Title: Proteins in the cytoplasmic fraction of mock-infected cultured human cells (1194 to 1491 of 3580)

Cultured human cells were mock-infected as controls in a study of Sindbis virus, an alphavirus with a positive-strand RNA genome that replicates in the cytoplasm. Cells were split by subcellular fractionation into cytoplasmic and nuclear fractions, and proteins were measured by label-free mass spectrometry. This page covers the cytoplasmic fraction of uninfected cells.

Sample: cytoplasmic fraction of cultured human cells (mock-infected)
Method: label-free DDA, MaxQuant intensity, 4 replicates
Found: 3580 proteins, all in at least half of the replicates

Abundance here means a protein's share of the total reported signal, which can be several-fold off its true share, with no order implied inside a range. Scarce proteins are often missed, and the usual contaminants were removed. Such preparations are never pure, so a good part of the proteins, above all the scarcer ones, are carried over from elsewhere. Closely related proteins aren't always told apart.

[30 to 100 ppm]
gene,name
AAAS,Aladin
ACO1,Cytoplasmic aconitate hydratase
ACOT1/ACOT2,Acyl-coenzyme A thioesterase 1
ADD2,Beta-adducin
ADK,Adenosine kinase
ADPRS,ADP-ribosylhydrolase ARH3
AGL,Glycogen debranching enzyme
AIMP2,Aminoacyl tRNA synthase complex-interacting multifunctional protein 2
ALDH3A2,Aldehyde dehydrogenase family 3 member A2
ANXA11,Annexin A11
AP1G1,AP-1 complex subunit gamma-1
AP3M1,AP-3 complex subunit mu-1
ARF6,ADP-ribosylation factor 6
ARHGEF2,Rho guanine nucleotide exchange factor 2
ARL3,ADP-ribosylation factor-like protein 3
ARPC1A,Actin-related protein 2/3 complex subunit 1A
ARPC5L,Actin-related protein 2/3 complex subunit 5-like protein
ASS1,Argininosuccinate synthase
ATP5MF,"ATP synthase F(0) complex subunit f, mitochondrial"
ATP6V1E1/ATP6V1E2,V-type proton ATPase subunit E 1
ATPAF1,ATP synthase mitochondrial F1 complex assembly factor 1
BAG2,BAG family molecular chaperone regulator 2
BAG3,BAG family molecular chaperone regulator 3
BCAT2,"Branched-chain-amino-acid aminotransferase, mitochondrial"
C21orf58/SH3RF3,Uncharacterized protein C21orf58
CARM1,Histone-arginine methyltransferase CARM1
CAST,Calpastatin
CAT,Catalase
CBR3,Carbonyl reductase [NADPH] 3
CBS,Cystathionine beta-synthase
CEP170,Centrosomal protein of 170 kDa
CETN2,Centrin-2
CFL2,Cofilin-2
CHCHD2/CHCHD2P9,Coiled-coil-helix-coiled-coil-helix domain-containing protein 2
CHCHD3,MICOS complex subunit MIC19
CHMP5,Charged multivesicular body protein 5
CKS2,Cyclin-dependent kinases regulatory subunit 2
CLPB,Mitochondrial disaggregase
CLPP,"ATP-dependent Clp protease proteolytic subunit, mitochondrial"
CNN2,Calponin-2
CNP,"2',3'-cyclic-nucleotide 3'-phosphodiesterase"
COQ8A,"Atypical kinase COQ8A, mitochondrial"
COX7A2,"Cytochrome c oxidase subunit 7A2, mitochondrial"
CPNE3,Copine-3
CPVL,Probable serine carboxypeptidase CPVL
CTBP2,C-terminal-binding protein 2
CTNND1,Catenin delta-1
CUL3,Cullin-3
CUTA,Protein CutA
CWC27,Spliceosome-associated protein CWC27 homolog
CYB5A,Cytochrome b5
CYC1,"Cytochrome c1, heme protein, mitochondrial"
CYCS,Cytochrome c
CYRIB,CYFIP-related Rac1 interactor B
CZIB,CXXC motif containing zinc binding protein
DBN1,Drebrin
DCAF7,DDB1- and CUL4-associated factor 7
DCTPP1,dCTP pyrophosphatase 1
DCXR,L-xylulose reductase
DDAH1,"N(G),N(G)-dimethylarginine dimethylaminohydrolase 1"
DDI2,Protein DDI1 homolog 2
DEK,Protein DEK
DFFA,DNA fragmentation factor subunit alpha
DHX16,Pre-mRNA-splicing factor ATP-dependent RNA helicase DHX16
DNAJB1,DnaJ homolog subfamily B member 1
DNAJC2,DnaJ homolog subfamily C member 2
DNAJC9,DnaJ homolog subfamily C member 9
DSP,Desmoplakin
DSTN,Destrin
DTD1,D-aminoacyl-tRNA deacylase 1
DYNC1LI2,Cytoplasmic dynein 1 light intermediate chain 2
EHD4,EH domain-containing protein 4
EIF2B1,Translation initiation factor eIF2B subunit alpha
EIF2B3,Translation initiation factor eIF2B subunit gamma
ELAVL1,ELAV-like protein 1
EML4,Echinoderm microtubule-associated protein-like 4
EPB41,Protein 4.1
ERH,Enhancer of rudimentary homolog
ERO1A,ERO1-like protein alpha
ERP44,Endoplasmic reticulum resident protein 44
FAF1,FAS-associated factor 1
FAF2,FAS-associated factor 2
FAM162A,Protein FAM162A
FAM98A,Protein FAM98A
FANCD2,Fanconi anemia group D2 protein
FERMT2,Fermitin family homolog 2
FXR2,RNA-binding protein FXR2
G3BP2,Ras GTPase-activating protein-binding protein 2
GALK1,Galactokinase
GATAD2B,Transcriptional repressor p66-beta
GCLM,Glutamate--cysteine ligase regulatory subunit
GHITM,Growth hormone-inducible transmembrane protein
GIPC1,PDZ domain-containing protein GIPC1
GLS,"Glutaminase kidney isoform, mitochondrial"
GNAS,Guanine nucleotide-binding protein G(s) subunit alpha isoforms short
GOLGB1,Golgin subfamily B member 1
GPD2,"Glycerol-3-phosphate dehydrogenase, mitochondrial"
GPKOW,G-patch domain and KOW motifs-containing protein
GRHPR,Glyoxylate reductase/hydroxypyruvate reductase
GSTM3,Glutathione S-transferase Mu 3
HDDC2,5'-deoxynucleotidase HDDC2
HDGFL2,Hepatoma-derived growth factor-related protein 2
HK2,Hexokinase-2
HLA-C,"HLA class I histocompatibility antigen, C alpha chain"
HSPBP1,Hsp70-binding protein 1
HYPK,Huntingtin-interacting protein K
IDH3G,"Isocitrate dehydrogenase [NAD] subunit gamma, mitochondrial"
IDI1,Isopentenyl-diphosphate Delta-isomerase 1
IGBP1,Immunoglobulin-binding protein 1
IGF2BP2,Insulin-like growth factor 2 mRNA-binding protein 2
IGF2BP3,Insulin-like growth factor 2 mRNA-binding protein 3
IPO9,Importin-9
IQGAP2,Ras GTPase-activating-like protein IQGAP2
IRF2BP2,Interferon regulatory factor 2-binding protein 2
ISOC1,Isochorismatase domain-containing protein 1
KGD4,Alpha-ketoglutarate dehydrogenase component 4
KIF2A,Kinesin-like protein KIF2A
KPNA6/KPNA5,Importin subunit alpha-7
KRT18,"Keratin, type I cytoskeletal 18"
KRT19,"Keratin, type I cytoskeletal 19"
LAMC1,Laminin subunit gamma-1
LAMP1,Lysosome-associated membrane glycoprotein 1
LAMTOR1,Ragulator complex protein LAMTOR1
LGALS3BP,Galectin-3-binding protein
LIG1,DNA ligase 1
LIMA1,LIM domain and actin-binding protein 1
LRRFIP1,Leucine-rich repeat flightless-interacting protein 1
LSM3,U6 snRNA-associated Sm-like protein LSm3
LTV1,Protein LTV1 homolog
LUC7L3,Luc7-like protein 3
MANF,Mesencephalic astrocyte-derived neurotrophic factor
MAPK1,Mitogen-activated protein kinase 1
MATR3,Matrin-3
MAVS,Mitochondrial antiviral-signaling protein
MCCC2,"Methylcrotonoyl-CoA carboxylase beta chain, mitochondrial"
MCTS1,Malignant T-cell-amplified sequence 1
MDN1,Midasin
MEPCE,7SK snRNA methylphosphate capping enzyme
MESD,LRP chaperone MESD
MKI67,Proliferation marker protein Ki-67
MMUT,"Methylmalonyl-CoA mutase, mitochondrial"
MOB1A/MOB1B,MOB kinase activator 1A
MOGS,Mannosyl-oligosaccharide glucosidase
MOV10,Helicase MOV-10
MPST,3-mercaptopyruvate sulfurtransferase
MRPL37,Large ribosomal subunit protein mL37
MRPL4,Large ribosomal subunit protein uL4m
MRPL45,Large ribosomal subunit protein mL45
MRPS27,Small ribosomal subunit protein mS27
MRPS31,Small ribosomal subunit protein mS31
MRPS34,Small ribosomal subunit protein mS34
MRPS7,Small ribosomal subunit protein uS7m
MT-CO2,Cytochrome c oxidase subunit 2
MTA1,Metastasis-associated protein MTA1
MTAP,S-methyl-5'-thioadenosine phosphorylase
MTCH2,Mitochondrial carrier homolog 2
MTX1,Metaxin-1
MYH14,Myosin-14
NCAPG,Condensin complex subunit 3
NCAPH,Condensin complex subunit 2
NCKAP1,Nck-associated protein 1
NDUFAB1,"Acyl carrier protein, mitochondrial"
NDUFAF2,NADH dehydrogenase [ubiquinone] 1 alpha subcomplex assembly factor 2
NDUFB10,NADH dehydrogenase [ubiquinone] 1 beta subcomplex subunit 10
NDUFB11,"NADH dehydrogenase [ubiquinone] 1 beta subcomplex subunit 11, mitochondrial"
NEDD8,Ubiquitin-like protein NEDD8
NENF,Neudesin
NIF3L1,NIF3-like protein 1
NLE1,Notchless protein homolog 1
NLN,"Neurolysin, mitochondrial"
NOLC1,Nucleolar and coiled-body phosphoprotein 1
NPLOC4,Nuclear protein localization protein 4 homolog
NT5DC1,5'-nucleotidase domain-containing protein 1
NTPCR,Cancer-related nucleoside-triphosphatase
NUFIP2,FMR1-interacting protein NUFIP2
NUP107,Nuclear pore complex protein Nup107
NUP133,Nuclear pore complex protein Nup133
NUP50,Nuclear pore complex protein Nup50
OCIAD1,OCIA domain-containing protein 1
OSBPL8,Oxysterol-binding protein-related protein 8
P4HA1,Prolyl 4-hydroxylase subunit alpha-1
PABPN1/BCL2L2,Polyadenylate-binding protein 2
PAPOLA,Poly(A) polymerase alpha
PAPSS1,Bifunctional 3'-phosphoadenosine 5'-phosphosulfate synthase 1
PCM1,Pericentriolar material 1 protein
PCYOX1,Prenylcysteine oxidase 1
PDCD10,Programmed cell death protein 10
PDCD11,Protein RRP5 homolog
PEG10,Retrotransposon-derived protein PEG10
PFDN4,Prefoldin subunit 4
PGRMC2,Membrane-associated progesterone receptor component 2
PLAA,Phospholipase A-2-activating protein
PLIN3,Perilipin-3
POLA1,DNA polymerase alpha catalytic subunit
POLR1C,DNA-directed RNA polymerases I and III subunit RPAC1
PPA2,"Inorganic pyrophosphatase 2, mitochondrial"
PPIF,"Peptidyl-prolyl cis-trans isomerase F, mitochondrial"
PPIL1,Peptidyl-prolyl cis-trans isomerase-like 1
PPP1CC,Serine/threonine-protein phosphatase PP1-gamma catalytic subunit
PRKACA,cAMP-dependent protein kinase catalytic subunit alpha
PSAP,Prosaposin
PSMF1,Proteasome inhibitor PI31 subunit
PTK7,Inactive tyrosine-protein kinase 7
PTRH2,"Peptidyl-tRNA hydrolase 2, mitochondrial"
PUM1,Pumilio homolog 1
PUS1,Pseudouridylate synthase 1 homolog
PWP1,Periodic tryptophan protein 1 homolog
PYGB,"Glycogen phosphorylase, brain form"
PYM1,Partner of Y14 and mago
RAB3GAP2,Rab3 GTPase-activating protein non-catalytic subunit
RAB8A,Ras-related protein Rab-8A
RABL6,Rab-like protein 6
RAD23A,UV excision repair protein RAD23 homolog A
RAD50,DNA repair protein RAD50
RALA,Ras-related protein Ral-A
RANBP3,Ran-binding protein 3
RASAL2,Ras GTPase-activating protein nGAP
RDH11,Retinol dehydrogenase 11
RER1,Protein RER1
RFC2,Replication factor C subunit 2
RHEB,GTP-binding protein Rheb
RNF20,E3 ubiquitin-protein ligase BRE1A
RNPS1,RNA-binding protein with serine-rich domain 1
RPRD1B,Regulation of nuclear pre-mRNA domain-containing protein 1B
RRBP1,Ribosome-binding protein 1
RRP12,RRP12-like protein
RTN3,Reticulon-3
SDF2L1,Stromal cell-derived factor 2-like protein 1
SEC16A,Protein transport protein Sec16A
SEC61B,Protein transport protein Sec61 subunit beta
SF3A2,Splicing factor 3A subunit 2
SH3GL1,Endophilin-A2
SHMT1,"Serine hydroxymethyltransferase, cytosolic"
SHTN1,Shootin-1
SKIC3,Superkiller complex protein 3
SMCHD1,Structural maintenance of chromosomes flexible hinge domain-containing protein 1
SMU1,WD40 repeat-containing protein SMU1
SNCA,Alpha-synuclein
SNRPA,U1 small nuclear ribonucleoprotein A
SNRPD2,Small nuclear ribonucleoprotein Sm D2
SNRPE,Small nuclear ribonucleoprotein E
SNX1,Sorting nexin-1
SNX12,Sorting nexin-12
SNX6,Sorting nexin-6
SPCS2,Signal peptidase complex subunit 2
SRRM1,Serine/arginine repetitive matrix protein 1
SRSF6,Serine/arginine-rich splicing factor 6
SSR1,Translocon-associated protein subunit alpha
STAT1,Signal transducer and activator of transcription 1-alpha/beta
STT3A,Dolichyl-diphosphooligosaccharide--protein glycosyltransferase subunit STT3A
STT3B,Dolichyl-diphosphooligosaccharide--protein glycosyltransferase subunit STT3B
SUCLA2,"Succinate--CoA ligase [ADP-forming] subunit beta, mitochondrial"
SUCLG1,"Succinate--CoA ligase [ADP/GDP-forming] subunit alpha, mitochondrial"
TACO1,Translational activator of cytochrome c oxidase 1
TBC1D15,TBC1 domain family member 15
TBRG4,FAST kinase domain-containing protein 4
THOP1,Thimet oligopeptidase
TLE3,Transducin-like enhancer protein 3
TM9SF2,Transmembrane 9 superfamily member 2
TM9SF3,Transmembrane 9 superfamily member 3
TMED5,Transmembrane emp24 domain-containing protein 5
TMEM33,Transmembrane protein 33
TMOD3,Tropomodulin-3
TOP1,DNA topoisomerase 1
TOP2A,DNA topoisomerase 2-alpha
TRIP6,Thyroid receptor-interacting protein 6
TRMT10C,tRNA methyltransferase 10 homolog C
TST,Thiosulfate sulfurtransferase
TTN,Titin
TUBGCP2,Gamma-tubulin complex component 2
TWF2,Twinfilin-2
TXLNG,Gamma-taxilin
UAP1,UDP-N-acetylhexosamine pyrophosphorylase
UBE2C,Ubiquitin-conjugating enzyme E2 C
UBE2D3/UBE2D2,Ubiquitin-conjugating enzyme E2 D3
UBE2T,Ubiquitin-conjugating enzyme E2 T
UBTF,Nucleolar transcription factor 1
UBXN1,UBX domain-containing protein 1
UCK2,Uridine-cytidine kinase 2
UFC1,Ubiquitin-fold modifier-conjugating enzyme 1
UFL1,E3 UFM1-protein ligase 1
UFM1,Ubiquitin-fold modifier 1
UGDH,UDP-glucose 6-dehydrogenase
UGP2,UTP--glucose-1-phosphate uridylyltransferase
UHRF1,E3 ubiquitin-protein ligase UHRF1
UQCRB,Cytochrome b-c1 complex subunit 7
USP10,Ubiquitin carboxyl-terminal hydrolase 10
VAPB,Vesicle-associated membrane protein-associated protein B/C
VPS4A,Vacuolar protein sorting-associated protein 4A
VPS4B,Vacuolar protein sorting-associated protein 4B
VRK1,Serine/threonine-protein kinase VRK1
VWA8,von Willebrand factor A domain-containing protein 8
WBP2,WW domain-binding protein 2
WNK1,Serine/threonine-protein kinase WNK1
YKT6,Synaptobrevin homolog YKT6
ZC3HAV1,Zinc finger CCCH-type antiviral protein 1
ZNF281,Zinc finger protein 281
ZYX,Zyxin